# crygmxl2, Crystallin, gamma MX,-like 2, Danio rerio

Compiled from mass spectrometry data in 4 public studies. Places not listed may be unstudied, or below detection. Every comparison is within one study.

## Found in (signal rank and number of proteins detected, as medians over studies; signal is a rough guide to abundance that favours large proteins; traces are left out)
  larva — rank 240 of 1300 (1 study)
  eye — rank 600 of 1700 (2 studies, 95 to 1100)

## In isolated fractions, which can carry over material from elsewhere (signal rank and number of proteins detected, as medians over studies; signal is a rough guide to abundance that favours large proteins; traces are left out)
  lens, nucleus — rank 41 of 1500 (1 study)
  lens, cortex — rank 130 of 1600 (1 study)

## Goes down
  eif2b3 knockout vs wild type, in deyolked whole zebrafish larvae: 1.9× (n=3)

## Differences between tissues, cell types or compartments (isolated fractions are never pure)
  lens nucleus vs lens cortex, in lens of adult wild-type AB zebrafish: 9.6× higher (n=3)